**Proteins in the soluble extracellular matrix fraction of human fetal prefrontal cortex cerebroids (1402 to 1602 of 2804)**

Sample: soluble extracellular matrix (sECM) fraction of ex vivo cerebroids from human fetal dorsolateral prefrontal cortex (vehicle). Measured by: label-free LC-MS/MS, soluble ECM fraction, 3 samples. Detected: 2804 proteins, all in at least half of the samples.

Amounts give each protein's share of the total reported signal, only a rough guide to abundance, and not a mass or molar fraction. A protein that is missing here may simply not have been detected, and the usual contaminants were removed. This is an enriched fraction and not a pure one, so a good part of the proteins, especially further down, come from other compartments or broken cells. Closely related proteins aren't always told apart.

1402. MTDH – Protein LYRIC	31 ppm, known location: endoplasmic reticulum and nucleus
1403. ATAD1 – Outer mitochondrial transmembrane helix translocase	31 ppm, known location: mitochondrion and peroxisome
1404. PPP3R1 – Calcineurin subunit B type 1	31 ppm
1405. TUBB2A – Tubulin beta-2A chain	31 ppm, known location: cytoplasm and cytoskeleton
1406. FARP1 – FERM, ARHGEF and pleckstrin domain-containing protein 1	31 ppm, known location: cell membrane and synapse
1407. CARM1 – Histone-arginine methyltransferase CARM1	31 ppm, known location: nucleus and cytoplasm
1408. GSTM3 – Glutathione S-transferase Mu 3	31 ppm, known location: cytoplasm
1409. TBCE – Tubulin-specific chaperone E	31 ppm, known location: cytoplasm and cytoskeleton
1410. CORO1B – Coronin-1B	31 ppm, known location: cytoplasm and cytoskeleton
1411. ABI1 – Abl interactor 1	31 ppm, known location: cytoplasm and nucleus
1412. MVD – Diphosphomevalonate decarboxylase	31 ppm, known location: cytoplasm
1413. HNRNPLL – Heterogeneous nuclear ribonucleoprotein L-like	30 ppm
1414. GNL3 – Guanine nucleotide-binding protein-like 3	30 ppm, known location: nucleus and nucleolus
1415. SEC61A1 – Protein transport protein Sec61 subunit alpha isoform 1	30 ppm
1416. LAMTOR3 – Ragulator complex protein LAMTOR3	30 ppm, known location: late endosome membrane
1417. ZNF326 – DBIRD complex subunit ZNF326	30 ppm, known location: nucleus
1418. NDUFA7 – NADH dehydrogenase [ubiquinone] 1 alpha subcomplex subunit 7	30 ppm, known location: mitochondrion
1419. PITPNA – Phosphatidylinositol transfer protein alpha isoform	30 ppm
1420. SCYL2 – SCY1-like protein 2	30 ppm
1421. ZNF462 – Zinc finger protein 462	30 ppm, known location: nucleus
1422. PSMB2 – Proteasome subunit beta type-2	30 ppm, known location: cytoplasm and nucleus
1423. BLVRB – Flavin reductase (NADPH)	30 ppm, known location: cytoplasm
1424. GPC2 – Glypican-2	30 ppm, known location: cell membrane and secreted
1425. HMG20A – High mobility group protein 20A	30 ppm, known location: nucleus
1426. ALYREF – THO complex subunit 4	30 ppm
1427. KDM3B – Lysine-specific demethylase 3B	30 ppm, known location: nucleus
1428. ATP6V1G1 – V-type proton ATPase subunit G 1	30 ppm, known location: apical cell membrane
1429. BCCIP – BRCA2 and CDKN1A-interacting protein	30 ppm, known location: nucleus and cytoplasm
1430. FAM171A2 – Protein FAM171A2	30 ppm, known location: membrane
1431. CUL2 – Cullin-2	30 ppm
1432. BUB3 – Mitotic checkpoint protein BUB3	30 ppm, known location: nucleus and chromosome
1433. SLC7A5 – Large neutral amino acids transporter small subunit 1	30 ppm, known location: apical cell membrane and cell membrane
1434. NDUFB5 – NADH dehydrogenase [ubiquinone] 1 beta subcomplex subunit 5, mitochondrial	30 ppm
1435. SOD2 – Superoxide dismutase [Mn], mitochondrial	30 ppm, known location: mitochondrion
1436. RIOX1 – Ribosomal oxygenase 1	30 ppm, known location: nucleus and nucleolus
1437. GRK2 – Beta-adrenergic receptor kinase 1	30 ppm, known location: cytoplasm and cell membrane
1438. ACSL3 – Fatty acid CoA ligase Acsl3	30 ppm, known location: mitochondrion and peroxisome
1439. NUBP2 – Cytosolic Fe-S cluster assembly factor NUBP2	30 ppm, known location: nucleus and cytoplasm
1440. HAGH – Hydroxyacylglutathione hydrolase, mitochondrial	29 ppm, known location: mitochondrion and cytoplasm
1441. SFRP1 – Secreted frizzled-related protein 1	29 ppm, known location: secreted
1442. EML1 – Echinoderm microtubule-associated protein-like 1	29 ppm, known location: cytoplasm and perinuclear region
1443. PSMA4 – Proteasome subunit alpha type-4	29 ppm, known location: cytoplasm and nucleus
1444. ABCD3 – ATP-binding cassette sub-family D member 3	29 ppm, known location: peroxisome
1445. VPS33B – Vacuolar protein sorting-associated protein 33B	29 ppm, known location: late endosome membrane and lysosome
1446. ARL1 – ADP-ribosylation factor-like protein 1	29 ppm
1447. EXOC5 – Exocyst complex component 5	29 ppm
1448. PGAM5 – Serine/threonine-protein phosphatase PGAM5, mitochondrial	29 ppm, known location: mitochondrion
1449. SYN1 – Synapsin-1	29 ppm, known location: synapse and Golgi
1450. SF3A2 – Splicing factor 3A subunit 2	29 ppm, known location: nucleus
1451. TIAL1 – Nucleolysin TIAR	29 ppm, known location: nucleus and cytoplasm
1452. NELFB – Negative elongation factor B	29 ppm, known location: nucleus
1453. PALM – Paralemmin-1	29 ppm, known location: cell membrane and cell projection
1454. RHOB – Rho-related GTP-binding protein RhoB	29 ppm, known location: late endosome membrane and cell membrane
1455. MAT2A – S-adenosylmethionine synthase isoform type-2	29 ppm
1456. COPG1 – Coatomer subunit gamma-1	29 ppm, known location: cytoplasm and Golgi
1457. AIP – AH receptor-interacting protein	29 ppm, known location: cytoplasm
1458. AHNAK – Neuroblast differentiation-associated protein AHNAK	29 ppm, known location: nucleus
1459. TBK1 – Serine/threonine-protein kinase TBK1	29 ppm, known location: cytoplasm
1460. PALLD – Palladin	29 ppm, known location: cytoplasm and cytoskeleton
1461. SEC61B – Protein transport protein Sec61 subunit beta	29 ppm, known location: endoplasmic reticulum
1462. TWF1 – Twinfilin-1	29 ppm, known location: cytoplasm and cytoskeleton
1463. DTYMK – Thymidylate kinase	29 ppm
1464. SLTM – SAFB-like transcription modulator	29 ppm, known location: nucleus
1465. FSD1L – FSD1-like protein	29 ppm
1466. TALDO1 – Transaldolase	28 ppm, known location: nucleus and cytoplasm
1467. NCSTN – Nicastrin	28 ppm, known location: membrane and cytoplasmic vesicle membrane
1468. ERP44 – Endoplasmic reticulum resident protein 44	28 ppm, known location: endoplasmic reticulum
1469. LAMTOR1 – Ragulator complex protein LAMTOR1	28 ppm, known location: lysosome and late endosome membrane
1470. UMPS – Uridine 5'-monophosphate synthase	28 ppm
1471. ERGIC1 – Endoplasmic reticulum-Golgi intermediate compartment protein 1	28 ppm, known location: endoplasmic reticulum and Golgi
1472. RAD23B – UV excision repair protein RAD23 homolog B	28 ppm, known location: nucleus and cytoplasm
1473. PPME1 – Protein phosphatase methylesterase 1	28 ppm
1474. FN3K – Fructosamine-3-kinase	28 ppm
1475. RAB5A – Ras-related protein Rab-5A	28 ppm, known location: cell membrane and early endosome membrane
1476. PRUNE1 – Exopolyphosphatase PRUNE1	28 ppm, known location: cytoplasm and nucleus
1477. EIF3E – Eukaryotic translation initiation factor 3 subunit E	28 ppm, known location: cytoplasm and nucleus
1478. PGM2L1 – Glucose 1,6-bisphosphate synthase	28 ppm, known location: cytoplasm and cytosol
1479. ACTG1 – Actin, cytoplasmic 2	28 ppm
1480. CAPG – Macrophage-capping protein	28 ppm, known location: nucleus and cytoplasm
1481. MECP2 – Methyl-CpG-binding protein 2	28 ppm, known location: nucleus
1482. SLK – STE20-like serine/threonine-protein kinase	28 ppm, known location: cytoplasm
1483. UROD – Uroporphyrinogen decarboxylase	28 ppm, known location: cytoplasm and cytosol
1484. NECAP1 – Adaptin ear-binding coat-associated protein 1	27 ppm, known location: cytoplasmic vesicle and clathrin-coated vesicle membrane
1485. FN1 – Fibronectin	27 ppm, known location: secreted and extracellular space
1486. AKT1 – RAC-alpha serine/threonine-protein kinase	27 ppm, known location: cytoplasm and nucleus
1487. RBM42 – RNA-binding protein 42	27 ppm, known location: nucleus and cytoplasm
1488. PEDS1-UBE2V1 – HCG2044781	27 ppm
1489. NARS1 – Asparagine--tRNA ligase, cytoplasmic	27 ppm, known location: cytoplasm
1490. RPL30 – Large ribosomal subunit protein eL30	27 ppm, known location: cytoplasm
1491. COMMD2 – COMM domain-containing protein 2	27 ppm, known location: cytoplasm
1492. UBE2L3 – Ubiquitin-conjugating enzyme E2 L3	27 ppm, known location: nucleus and cytoplasm
1493. TPM4 – Tropomyosin alpha-4 chain	27 ppm, known location: cytoplasm and cytoskeleton
1494. APOO – MICOS complex subunit MIC26	27 ppm, known location: mitochondrion and secreted
1495. ATG3 – Ubiquitin-like-conjugating enzyme ATG3	27 ppm, known location: cytoplasm
1496. CHORDC1 – Cysteine and histidine-rich domain-containing protein 1	27 ppm
1497. SLC1A3 – Excitatory amino acid transporter 1	27 ppm, known location: cell membrane
1498. TNPO2 – Transportin-2	27 ppm, known location: cytoplasm and nucleus
1499. RAB3GAP1 – Rab3 GTPase-activating protein catalytic subunit	27 ppm, known location: cytoplasm and endoplasmic reticulum
1500. BANF1 – Barrier-to-autointegration factor	27 ppm, known location: nucleus and chromosome
1501. SATB2 – DNA-binding protein SATB2	27 ppm, found in 2 of 3, known location: nucleus
1502. VSNL1 – Visinin-like protein 1	27 ppm
1503. TRIM3 – Tripartite motif-containing protein 3	27 ppm, known location: cytoplasm and early endosome
1504. TXNRD1 – Thioredoxin reductase 1, cytoplasmic	27 ppm, known location: cytoplasm and nucleus
1505. DIRAS1 – GTP-binding protein Di-Ras1	27 ppm, known location: cell membrane
1506. RPS28 – Small ribosomal subunit protein eS28	27 ppm, known location: cytoplasm and cytosol
1507. SCAMP1 – Secretory carrier-associated membrane protein 1	27 ppm, known location: Golgi and recycling endosome membrane
1508. ARL6IP5 – PRA1 family protein 3	27 ppm, known location: endoplasmic reticulum and cell membrane
1509. GLOD4 – Glyoxalase domain-containing protein 4	26 ppm
1510. ATP6V0D1 – V-type proton ATPase subunit	26 ppm
1511. TPP2 – Tripeptidyl-peptidase 2	26 ppm
1512. EEFSEC – Selenocysteine-specific elongation factor	26 ppm, known location: cytoplasm and nucleus
1513. H2AC4 – Histone H2A type 1-B/E	26 ppm, known location: nucleus and chromosome
1514. CAT – Catalase	26 ppm, known location: peroxisome
1515. ERP29 – Endoplasmic reticulum resident protein 29	26 ppm, known location: endoplasmic reticulum and melanosome
1516. AGAP3 – Arf-GAP with GTPase, ANK repeat and PH domain-containing protein 3	26 ppm, known location: cytoplasm
1517. BIN1 – Myc box-dependent-interacting protein 1	26 ppm, known location: nucleus and cytoplasm
1518. TLN2 – Talin-2	26 ppm, known location: cytoplasm and cell junction
1519. PHF20L1 – PHD finger protein 20-like protein 1	26 ppm
1520. DAD1 – Dolichyl-diphosphooligosaccharide--protein glycosyltransferase subunit DAD1	26 ppm, known location: endoplasmic reticulum
1521. WDR82 – WD repeat-containing protein 82	26 ppm, known location: nucleus and chromosome
1522. TRAPPC3 – Trafficking protein particle complex subunit 3	26 ppm, known location: Golgi and endoplasmic reticulum
1523. RBM15 – RNA-binding protein 15	26 ppm, known location: nucleus and nucleoplasm
1524. CTNND2 – Catenin delta-2	26 ppm, known location: nucleus and cell junction
1525. KALRN – Kalirin	26 ppm, known location: cytoplasm and cytoskeleton
1526. GSK3A – Glycogen synthase kinase-3 alpha	26 ppm
1527. PRAF2 – PRA1 family protein 2	26 ppm, known location: endosome membrane
1528. CREB1 – Cyclic AMP-responsive element-binding protein 1	26 ppm, known location: nucleus
1529. TRIM36 – E3 ubiquitin-protein ligase TRIM36	26 ppm, known location: cytoplasm and cytoplasmic vesicle
1530. PPP4R1 – Serine/threonine-protein phosphatase 4 regulatory subunit 1	26 ppm
1531. DNAJC8 – DnaJ homolog subfamily C member 8	26 ppm, known location: nucleus
1532. CLIC4 – Chloride intracellular channel protein 4	26 ppm, known location: cytoplasm and cytoskeleton
1533. SMARCA1 – Probable global transcription activator SNF2L1	26 ppm
1534. STX12 – Syntaxin-12	25 ppm, known location: endosome membrane and Golgi
1535. DHCR7 – 7-dehydrocholesterol reductase	25 ppm, known location: endoplasmic reticulum
1536. TP53I11 – Tumor protein p53-inducible protein 11	25 ppm
1537. RAF1 – RAF proto-oncogene serine/threonine-protein kinase	25 ppm, known location: cytoplasm and cell membrane
1538. PSMA6 – Proteasome subunit alpha type	25 ppm
1539. LMO1 – Rhombotin-1	25 ppm, known location: nucleus
1540. MSH6 – DNA mismatch repair protein Msh6	25 ppm, known location: nucleus and chromosome
1541. SNX1 – Sorting nexin-1	25 ppm, known location: endosome membrane and Golgi
1542. SMS – Spermine synthase	25 ppm
1543. COASY – Bifunctional coenzyme A synthase	25 ppm, known location: cytoplasm and mitochondrion
1544. DLGAP4 – Disks large-associated protein 4	25 ppm, known location: membrane
1545. MOB4 – MOB-like protein phocein	25 ppm, known location: cytoplasm and perinuclear region
1546. K7EMT4 – NADH dehydrogenase [ubiquinone] 1 alpha subcomplex subunit 11	25 ppm
1547. USP14 – Ubiquitin carboxyl-terminal hydrolase 14	25 ppm, known location: cytoplasm and cell membrane
1548. MPPED2 – Metallophosphoesterase MPPED2	25 ppm
1549. AP1S1 – AP complex subunit sigma	25 ppm
1550. HARS1 – Histidine--tRNA ligase, cytoplasmic	25 ppm, known location: cytoplasm
1551. PRKCA – Protein kinase C alpha type	25 ppm, known location: cytoplasm and cell membrane
1552. PTGES3L-AARSD1 – PTGES3L-AARSD1 readthrough	25 ppm
1553. SCP2 – Sterol carrier protein 2	25 ppm, known location: peroxisome and cytoplasm
1554. PPIL1 – Peptidyl-prolyl cis-trans isomerase-like 1	25 ppm, known location: nucleus
1555. PBRM1 – Protein polybromo-1	25 ppm, known location: nucleus
1556. PHF2 – Lysine-specific demethylase PHF2	25 ppm, known location: nucleus and nucleolus
1557. PFAS – Phosphoribosylformylglycinamidine synthase	25 ppm, known location: cytoplasm
1558. ISYNA1 – Inositol-3-phosphate synthase 1	25 ppm, known location: cytoplasm
1559. FIBP – Acidic fibroblast growth factor intracellular-binding protein	25 ppm, known location: nucleus and endomembrane system
1560. CYCS – Cytochrome c	25 ppm, known location: mitochondrion
1561. RAPGEF2 – Rap guanine nucleotide exchange factor 2	25 ppm, known location: cytoplasm and perinuclear region
1562. CUL4B – Cullin-4B	25 ppm, known location: cytoplasm and nucleus
1563. COMT – Catechol O-methyltransferase	25 ppm, known location: cytoplasm and cell membrane
1564. ATP1B1 – Sodium/potassium-transporting ATPase subunit beta-1	25 ppm, known location: cell membrane and apical cell membrane
1565. TOLLIP – Toll-interacting protein	25 ppm, known location: cytoplasm and endosome
1566. SMU1 – WD40 repeat-containing protein SMU1	25 ppm, known location: cytoplasm and nucleus
1567. VAC14 – Protein VAC14 homolog	25 ppm, known location: endosome membrane and microsome membrane
1568. SELENOH – Selenoprotein H	25 ppm
1569. HSPA13 – Heat shock 70 kDa protein 13	25 ppm, known location: microsome and endoplasmic reticulum
1570. EFL1 – Elongation factor-like GTPase 1	25 ppm
1571. RAB4B – Ras-related protein Rab-4B	25 ppm, known location: cell membrane and early endosome membrane
1572. PKP1 – Plakophilin-1	24 ppm, known location: cell junction and desmosome
1573. CDC42BPB – Serine/threonine-protein kinase MRCK beta	24 ppm, known location: cytoplasm and cell membrane
1574. INPP5F – Phosphatidylinositide phosphatase SAC2	24 ppm, known location: membrane and clathrin-coated pit
1575. VPS29 – Vacuolar protein sorting-associated protein 29	24 ppm, known location: cytoplasm and membrane
1576. FDPS – Farnesyl pyrophosphate synthase	24 ppm, known location: cytoplasm
1577. VRK1 – Serine/threonine-protein kinase VRK1	24 ppm, known location: nucleus and cytoplasm
1578. PEPD – Xaa-Pro dipeptidase	24 ppm
1579. ATP1B3 – Sodium/potassium-transporting ATPase subunit beta-3	24 ppm, known location: apical cell membrane and basolateral cell membrane
1580. OCIAD2 – OCIA domain-containing protein 2	24 ppm, known location: endosome and mitochondrion
1581. EXOC8 – Exocyst complex component 8	24 ppm, known location: cytoplasm and perinuclear region
1582. SIN3A – Paired amphipathic helix protein Sin3a	24 ppm, known location: nucleus and nucleolus
1583. STK26 – Serine/threonine-protein kinase 26	24 ppm
1584. MAPK3 – Mitogen-activated protein kinase 3	24 ppm, known location: cytoplasm and nucleus
1585. NDUFB11 – NADH dehydrogenase [ubiquinone] 1 beta subcomplex subunit 11, mitochondrial	24 ppm, known location: mitochondrion
1586. BCS1L – Mitochondrial chaperone BCS1	24 ppm, known location: mitochondrion
1587. EIF3C – Eukaryotic translation initiation factor 3 subunit C	24 ppm, known location: cytoplasm
1588. MPST – 3-mercaptopyruvate sulfurtransferase	24 ppm, known location: cytoplasm and mitochondrion
1589. NTPCR – Cancer-related nucleoside-triphosphatase	24 ppm
1590. CISD2 – CDGSH iron-sulfur domain-containing protein 2	23 ppm, known location: endoplasmic reticulum and mitochondrion
1591. CAMKK2 – Calcium/calmodulin-dependent protein kinase kinase 2	23 ppm, known location: nucleus and cytoplasm
1592. TPD52L2 – Tumor protein D54	23 ppm
1593. AK2 – Adenylate kinase 2, mitochondrial	23 ppm, known location: mitochondrion
1594. CTNNBL1 – Beta-catenin-like protein 1	23 ppm
1595. TRIM33 – E3 ubiquitin-protein ligase TRIM33	23 ppm, known location: nucleus
1596. A0A096LPI6 – Uncharacterized protein	23 ppm
1597. PFKP – ATP-dependent 6-phosphofructokinase, platelet type	23 ppm, known location: cytoplasm
1598. ZC3H4 – Zinc finger CCCH domain-containing protein 4	23 ppm, known location: chromosome
1599. ACO1 – Cytoplasmic aconitate hydratase	23 ppm, known location: cytoplasm and cytosol
1600. LSM14B – Protein LSM14 homolog B	23 ppm, known location: cytoplasm and cytoplasmic ribonucleoprotein granule
1601. MAP2K4 – Dual specificity mitogen-activated protein kinase kinase 4	23 ppm, known location: cytoplasm and nucleus
1602. CSRP2 – Cysteine and glycine-rich protein 2	23 ppm